Trypanosoma cruzi MOQ_000399, Eukaryotic translation initiation factor 3 subunit a [K2NIZ2]

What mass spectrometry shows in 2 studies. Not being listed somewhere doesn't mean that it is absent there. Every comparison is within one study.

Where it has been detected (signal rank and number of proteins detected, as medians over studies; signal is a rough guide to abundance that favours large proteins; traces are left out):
cultured cells [no. 990 of 1900 (1 study)]
cultured cells [no. 2000 of 3200 (1 study)]

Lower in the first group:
metacyclic trypomastigotes vs epimastigotes [Trypanosoma cruzi Sylvio X10 metacyclic trypomastigotes purified from culture vs Trypanosoma cruzi Sylvio X10 epimastigotes from axenic culture]: 2.2x (n=4)
amastigotes vs epimastigotes [Trypanosoma cruzi Sylvio X10 amastigotes purified from infected H9-C2 cardiomyocyte cultures vs Trypanosoma cruzi Sylvio X10 epimastigotes from axenic culture]: 3.3x (n=4)
cell-derived trypomastigotes vs epimastigotes [Trypanosoma cruzi Sylvio X10 cell culture-derived trypomastigotes from infected H9-C2 cardiomyocyte cultures vs Trypanosoma cruzi Sylvio X10 epimastigotes from axenic culture]: 1.9x (n=4)